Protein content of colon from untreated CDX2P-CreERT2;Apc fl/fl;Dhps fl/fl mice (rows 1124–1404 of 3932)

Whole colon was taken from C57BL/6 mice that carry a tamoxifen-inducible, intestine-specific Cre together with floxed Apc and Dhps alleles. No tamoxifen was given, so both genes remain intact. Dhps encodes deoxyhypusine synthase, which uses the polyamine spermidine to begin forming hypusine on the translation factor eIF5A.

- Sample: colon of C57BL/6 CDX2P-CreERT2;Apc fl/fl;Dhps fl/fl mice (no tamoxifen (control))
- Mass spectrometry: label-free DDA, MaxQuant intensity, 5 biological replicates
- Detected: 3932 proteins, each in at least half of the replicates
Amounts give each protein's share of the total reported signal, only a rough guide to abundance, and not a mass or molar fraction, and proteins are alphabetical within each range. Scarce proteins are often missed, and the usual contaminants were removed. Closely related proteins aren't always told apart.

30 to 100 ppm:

| Gene | Protein name |
| --- | --- |
| Acin1 | Apoptotic chromatin condensation inducer in the nucleus |
| Acot2 | Acyl-coenzyme A thioesterase 2, mitochondrial |
| Acsl1 | Long-chain-fatty-acid--CoA ligase 1 |
| Ada | Adenosine deaminase |
| Add3 | Gamma-adducin |
| Adipoq | Adiponectin |
| Adss2 | Adenylosuccinate synthetase isozyme 2 |
| Afg3l2 | Mitochondrial inner membrane m-AAA protease component AFG3L2 |
| Alad | Delta-aminolevulinic acid dehydratase |
| Aldh16a1 | Aldehyde dehydrogenase family 16 member A1 |
| Aldh18a1 | Delta-1-pyrroline-5-carboxylate synthase |
| Anxa8 | Annexin A8 |
| Ap2a1 | AP-2 complex subunit alpha-1 |
| Api5 | Apoptosis inhibitor 5 |
| Aprt | Adenine phosphoribosyltransferase |
| Arf5 | ADP-ribosylation factor 5 |
| Arfgap3 | ADP-ribosylation factor GTPase-activating protein 3 |
| Arl1 | ADP-ribosylation factor-like protein 1 |
| Asns | Asparagine synthetase [glutamine-hydrolyzing] |
| Atp2b4 | Plasma membrane calcium-transporting ATPase 4 |
| Atp5if1 | ATPase inhibitor, mitochondrial |
| Atp5mj | ATP synthase F(0) complex subunit j, mitochondrial |
| Atp6v1e1 | V-type proton ATPase subunit E 1 |
| Bak1 | Bcl-2 homologous antagonist/killer |
| Bcat2 | Branched-chain-amino-acid aminotransferase, mitochondrial |
| Bphl | Serine hydrolase BPHL |
| C1qbp | Complement component 1 Q subcomponent-binding protein, mitochondrial |
| Carhsp1 | Calcium-regulated heat stable protein 1 |
| Cbr2 | Carbonyl reductase [NADPH] 2 |
| Cbs | Cystathionine beta-synthase |
| Cd74 | H-2 class II histocompatibility antigen gamma chain |
| Cd9 | CD9 antigen |
| Cenpv | Centromere protein V |
| Clca4a | Calcium-activated chloride channel regulator 4A |
| Cldn3 | Claudin-3 |
| Clic5 | Chloride intracellular channel protein 5 |
| Clta | Clathrin light chain A |
| Cluh | Clustered mitochondria protein homolog |
| Clybl | Citramalyl-CoA lyase, mitochondrial |
| Cnn2 | Calponin-2 |
| Cnn3 | Calponin-3 |
| Col6a2 | Collagen alpha-2(VI) chain |
| Coq9 | Ubiquinone biosynthesis protein COQ9, mitochondrial |
| Coro2a | Coronin-2A |
| Cox5a | Cytochrome c oxidase subunit 5A, mitochondrial |
| Crk | Adapter molecule crk |
| Csde1 | Cold shock domain-containing protein E1 |
| Csnk2a1 | Casein kinase II subunit alpha |
| Ctbp1 | C-terminal-binding protein 1 |
| Cyrib | CYFIP-related Rac1 interactor B |
| Dazap1 | DAZ-associated protein 1 |
| Dcxr | L-xylulose reductase |
| Ddah1 | N(G),N(G)-dimethylarginine dimethylaminohydrolase 1 |
| Ddx17 | Probable ATP-dependent RNA helicase DDX17 |
| Dhrs4 | Dehydrogenase/reductase SDR family member 4 |
| Diaph1 | Protein diaphanous homolog 1 |
| Dnaja1 | DnaJ homolog subfamily A member 1 |
| Dsc2 | Desmocollin-2 |
| Dtd2 | D-aminoacyl-tRNA deacylase 2 |
| Dusp3 | Dual specificity protein phosphatase 3 |
| Dync1li1 | Cytoplasmic dynein 1 light intermediate chain 1 |
| Dynll1 | Dynein light chain 1, cytoplasmic |
| Ech1 | Delta(3,5)-Delta(2,4)-dienoyl-CoA isomerase, mitochondrial |
| Eea1 | Early endosome antigen 1 |
| Eif1/Eif1b | Eukaryotic translation initiation factor 1 |
| Eif2a | Eukaryotic translation initiation factor 2A |
| Eif3d | Eukaryotic translation initiation factor 3 subunit D |
| Eif3f | Eukaryotic translation initiation factor 3 subunit F |
| Eif3g | Eukaryotic translation initiation factor 3 subunit G |
| Eif3k | Eukaryotic translation initiation factor 3 subunit K |
| Eif4a2 | Eukaryotic initiation factor 4A-II |
| Eif4e | Eukaryotic translation initiation factor 4E |
| Eif5 | Eukaryotic translation initiation factor 5 |
| Eif5b | Eukaryotic translation initiation factor 5B |
| Endod1 | Endonuclease domain-containing 1 protein |
| Epb41l3 | Band 4.1-like protein 3 |
| Eps8l2 | Epidermal growth factor receptor kinase substrate 8-like protein 2 |
| Eps8l3 | Epidermal growth factor receptor kinase substrate 8-like protein 3 |
| Ermp1 | Endoplasmic reticulum metallopeptidase 1 |
| Ero1a | ERO1-like protein alpha |
| Esyt2 | Extended synaptotagmin-2 |
| Ewsr1 | RNA-binding protein EWS |
| Farsa | Phenylalanine--tRNA ligase alpha subunit |
| Fau | Ubiquitin-like FUBI-ribosomal protein eS30 fusion protein |
| Fbln5 | Fibulin-5 |
| Fga | Fibrinogen alpha chain |
| Flot1 | Flotillin-1 |
| Fmo2 | Dimethylaniline monooxygenase [N-oxide-forming] 2 |
| Fn1 | Fibronectin |
| Gatd3 | Glutamine amidotransferase-like class 1 domain-containing protein 3, mitochondrial |
| Ggh | Gamma-glutamyl hydrolase |
| Gimap4 | GTPase IMAP family member 4 |
| Gipc2 | PDZ domain-containing protein GIPC2 |
| Gk | Glycerol kinase |
| Glrx3 | Glutaredoxin-3 |
| Glul | Glutamine synthetase |
| Gmfb | Glia maturation factor beta |
| Gmppb | Mannose-1-phosphate guanylyltransferase catalytic subunit beta |
| Gnai3 | Guanine nucleotide-binding protein G(i) subunit alpha-3 |
| Golph3l | Golgi phosphoprotein 3-like |
| Gpd1 | Glycerol-3-phosphate dehydrogenase [NAD(+)], cytoplasmic |
| Gpx3 | Glutathione peroxidase 3 |
| Grpel1 | GrpE protein homolog 1, mitochondrial |
| Gsta3 | Glutathione S-transferase A3 |
| Gusb | Beta-glucuronidase |
| H3-3a/H3-5 | Histone H3.3 |
| Helz2 | 3'-5' exoribonuclease HELZ2 |
| Hexa | Beta-hexosaminidase subunit alpha |
| Hibadh | 3-hydroxyisobutyrate dehydrogenase, mitochondrial |
| Hibch | 3-hydroxyisobutyryl-CoA hydrolase, mitochondrial |
| Hmgcs1 | Hydroxymethylglutaryl-CoA synthase, cytoplasmic |
| Hmgn5 | High mobility group nucleosome-binding domain-containing protein 5 |
| Hnrnpdl | Heterogeneous nuclear ribonucleoprotein D-like |
| Hpcal1 | Hippocalcin-like protein 1 |
| Hsd3b3/Hsd3b6 | 3 beta-hydroxysteroid dehydrogenase/Delta 5-->4-isomerase type 3 |
| Hsph1 | Heat shock protein 105 kDa |
| Ide | Insulin-degrading enzyme |
| Il1rn | Interleukin-1 receptor antagonist protein |
| Ipo7 | Importin-7 |
| Isyna1 | Inositol-3-phosphate synthase 1 |
| Itga1 | Integrin alpha-1 |
| Itga3 | Integrin alpha-3 |
| Itpa | Inosine triphosphate pyrophosphatase |
| Itpr3 | Inositol 1,4,5-trisphosphate-gated calcium channel ITPR3 |
| Kank2 | KN motif and ankyrin repeat domain-containing protein 2 |
| Khdrbs1 | KH domain-containing, RNA-binding, signal transduction-associated protein 1 |
| Klk1 | Kallikrein-1 |
| Lamp2 | Lysosome-associated membrane glycoprotein 2 |
| Lgmn | Legumain |
| Llgl2 | LLGL scribble cell polarity complex component 2 |
| Lman1 | Protein ERGIC-53 |
| Magoh/Magohb | Protein mago nashi homolog |
| Man2a1 | Alpha-mannosidase 2 |
| Man2b1 | Lysosomal alpha-mannosidase |
| Mapk13 | Mitogen-activated protein kinase 13 |
| Marcks | Myristoylated alanine-rich C-kinase substrate |
| Mcm6 | DNA replication licensing factor MCM6 |
| Mfap4 | Microfibril-associated glycoprotein 4 |
| Mgst1 | Microsomal glutathione S-transferase 1 |
| Mpc2 | Mitochondrial pyruvate carrier 2 |
| Mri1 | Methylthioribose-1-phosphate isomerase |
| Msra | Mitochondrial peptide methionine sulfoxide reductase |
| Mtdh | Protein LYRIC |
| Myo18a | Unconventional myosin-XVIIIa |
| Myo1b | Unconventional myosin-Ib |
| Myof | Myoferlin |
| Napa | Alpha-soluble NSF attachment protein |
| Naxd | ATP-dependent (S)-NAD(P)H-hydrate dehydratase |
| Naxe | NAD(P)H-hydrate epimerase |
| Nckap1 | Nck-associated protein 1 |
| Ndufa13 | NADH dehydrogenase [ubiquinone] 1 alpha subcomplex subunit 13 |
| Ndufa2 | NADH dehydrogenase [ubiquinone] 1 alpha subcomplex subunit 2 |
| Ndufa5 | NADH dehydrogenase [ubiquinone] 1 alpha subcomplex subunit 5 |
| Ndufa6 | NADH dehydrogenase [ubiquinone] 1 alpha subcomplex subunit 6 |
| Ndufb10 | NADH dehydrogenase [ubiquinone] 1 beta subcomplex subunit 10 |
| Ndufb4 | NADH dehydrogenase [ubiquinone] 1 beta subcomplex subunit 4 |
| Ndufs5 | NADH dehydrogenase [ubiquinone] iron-sulfur protein 5 |
| Nid1 | Nidogen-1 |
| Nipsnap3b | Protein NipSnap homolog 3B |
| Nit2 | Omega-amidase NIT2 |
| Nmt1 | Glycylpeptide N-tetradecanoyltransferase 1 |
| Nop56 | Nucleolar protein 56 |
| Nptn | Neuroplastin |
| Nsdhl | Sterol-4-alpha-carboxylate 3-dehydrogenase, decarboxylating |
| Nudc | Nuclear migration protein nudC |
| Nutf2 | Nuclear transport factor 2 |
| Oas1a | 2'-5'-oligoadenylate synthase 1A |
| P06330 | Ig heavy chain V region AC38 205.12 |
| Pafah1b2 | Platelet-activating factor acetylhydrolase IB subunit alpha2 |
| Paics | Bifunctional phosphoribosylaminoimidazole carboxylase/phosphoribosylaminoimidazole succinocarboxamide synthetase |
| Pals2 | Protein PALS2 |
| Parp9 | Protein mono-ADP-ribosyltransferase PARP9 |
| Pck2 | Phosphoenolpyruvate carboxykinase [GTP], mitochondrial |
| Pdlim4 | PDZ and LIM domain protein 4 |
| Pepd | Xaa-Pro dipeptidase |
| Pfas | Phosphoribosylformylglycinamidine synthase |
| Pfkm | ATP-dependent 6-phosphofructokinase, muscle type |
| Pgp | Glycerol-3-phosphate phosphatase |
| Pkp2 | Plakophilin-2 |
| Plaa | Phospholipase A-2-activating protein |
| Plbd1 | Phospholipase B-like 1 |
| Pls3 | Plastin-3 |
| Pon2 | Serum paraoxonase/arylesterase 2 |
| Ppif | Peptidyl-prolyl cis-trans isomerase F, mitochondrial |
| Ppp1ca | Serine/threonine-protein phosphatase PP1-alpha catalytic subunit |
| Ppp1r12c | Protein phosphatase 1 regulatory subunit 12C |
| Ppp1r7 | Protein phosphatase 1 regulatory subunit 7 |
| Ppp2r2a | Serine/threonine-protein phosphatase 2A 55 kDa regulatory subunit B alpha isoform |
| Ppp5c | Serine/threonine-protein phosphatase 5 |
| Prg2 | Bone marrow proteoglycan |
| Prkag1 | 5'-AMP-activated protein kinase subunit gamma-1 |
| Prkar1a | cAMP-dependent protein kinase type I-alpha regulatory subunit |
| Prkcd | Protein kinase C delta type |
| Prps2 | Ribose-phosphate pyrophosphokinase 2 |
| Psmb6 | Proteasome subunit beta type-6 |
| Psmb9 | Proteasome subunit beta type-9 |
| Psmd14 | 26S proteasome non-ATPase regulatory subunit 14 |
| Psmd4 | 26S proteasome non-ATPase regulatory subunit 4 |
| Psmd5 | 26S proteasome non-ATPase regulatory subunit 5 |
| Ptgs1 | Prostaglandin G/H synthase 1 |
| Ptpa | Serine/threonine-protein phosphatase 2A activator |
| Ptpn11 | Tyrosine-protein phosphatase non-receptor type 11 |
| Ptpn6 | Tyrosine-protein phosphatase non-receptor type 6 |
| Purb | Transcriptional regulator protein Pur-beta |
| Pycr3 | Pyrroline-5-carboxylate reductase 3 |
| Qdpr | Dihydropteridine reductase |
| Rab18 | Ras-related protein Rab-18 |
| Rab21 | Ras-related protein Rab-21 |
| Rab8a | Ras-related protein Rab-8A |
| Rad23b | UV excision repair protein RAD23 homolog B |
| Rangap1 | Ran GTPase-activating protein 1 |
| Rap1gds1 | Rap1 GTPase-GDP dissociation stimulator 1 |
| Rbbp7 | Histone-binding protein RBBP7 |
| Rbbp9 | Serine hydrolase RBBP9 |
| Rbm14 | RNA-binding protein 14 |
| Rbm39 | RNA-binding protein 39 |
| Rbm47 | RNA-binding protein 47 |
| Rcc2 | Protein RCC2 |
| Rnasel | 2-5A-dependent ribonuclease |
| Rpl36 | Large ribosomal subunit protein eL36 |
| Rpl36a | Large ribosomal subunit protein eL42 |
| Rpl37a | Large ribosomal subunit protein eL43 |
| Rplp1 | Large ribosomal subunit protein P1 |
| Rps29 | Small ribosomal subunit protein uS14 |
| Ruvbl2 | RuvB-like 2 |
| S100a11 | Protein S100-A11 |
| Sae1 | SUMO-activating enzyme subunit 1 |
| Scpep1 | Retinoid-inducible serine carboxypeptidase |
| Sec23b | Protein transport protein Sec23B |
| Sec31b | Protein transport protein Sec31B |
| Sepsecs | O-phosphoseryl-tRNA(Sec) selenium transferase |
| Serhl | Serine hydrolase-like protein |
| Sf1 | Splicing factor 1 |
| Sf3a1 | Splicing factor 3A subunit 1 |
| Sf3a3 | Splicing factor 3A subunit 3 |
| Sfxn3 | Sideroflexin-3 |
| Sgpl1 | Sphingosine-1-phosphate lyase 1 |
| Shmt2 | Serine hydroxymethyltransferase, mitochondrial |
| Slc25a13 | Electrogenic aspartate/glutamate antiporter SLC25A13, mitochondrial |
| Slc26a2 | Sulfate transporter |
| Slc26a3 | Chloride anion exchanger |
| Slc44a1 | Choline transporter-like protein 1 |
| Snrnp70 | U1 small nuclear ribonucleoprotein 70 kDa |
| Snrpb/Snrpn | Small nuclear ribonucleoprotein-associated protein B |
| Snx1 | Sorting nexin-1 |
| Snx3 | Sorting nexin-3 |
| Snx6 | Sorting nexin-6 |
| Sorbs2 | Sorbin and SH3 domain-containing protein 2 |
| Spcs2 | Signal peptidase complex subunit 2 |
| Spcs3 | Signal peptidase complex subunit 3 |
| Srsf5 | Serine/arginine-rich splicing factor 5 |
| Srsf7 | Serine/arginine-rich splicing factor 7 |
| St6galnac6 | Alpha-N-acetylgalactosaminide alpha-2,6-sialyltransferase 6 |
| Stat3 | Signal transducer and activator of transcription 3 |
| Stmn1 | Stathmin |
| Stt3b | Dolichyl-diphosphooligosaccharide--protein glycosyltransferase subunit STT3B |
| Svs5 | Seminal vesicle secretory protein 5 |
| Tbca | Tubulin-specific chaperone A |
| Tgm2 | Protein-glutamine gamma-glutamyltransferase 2 |
| Thop1 | Thimet oligopeptidase |
| Timm44 | Mitochondrial import inner membrane translocase subunit TIM44 |
| Tln2 | Talin-2 |
| Tm9sf3 | Transmembrane 9 superfamily member 3 |
| Tnnt3 | Troponin T, fast skeletal muscle |
| Tomm40 | Mitochondrial import receptor subunit TOM40 homolog |
| Tomm70 | Mitochondrial import receptor subunit TOM70 |
| Tpd52l2 | Tumor protein D54 |
| Tpp1 | Tripeptidyl-peptidase 1 |
| Tra2b | Transformer-2 protein homolog beta |
| Tradd | Tumor necrosis factor receptor type 1-associated DEATH domain protein |
| Tsn | Translin |
| Tspo | Translocator protein |
| Ttc38 | Tetratricopeptide repeat protein 38 |
| Txndc17 | Thioredoxin domain-containing protein 17 |
| U2af1 | Splicing factor U2AF 35 kDa subunit |
| Ubr5 | E3 ubiquitin-protein ligase UBR5 |
| Uchl1 | Ubiquitin carboxyl-terminal hydrolase isozyme L1 |
| Ush1c | Harmonin |
| Vps4b | Vacuolar protein sorting-associated protein 4B |
| Yars1 | Tyrosine--tRNA ligase, cytoplasmic |
| Zyx | Zyxin |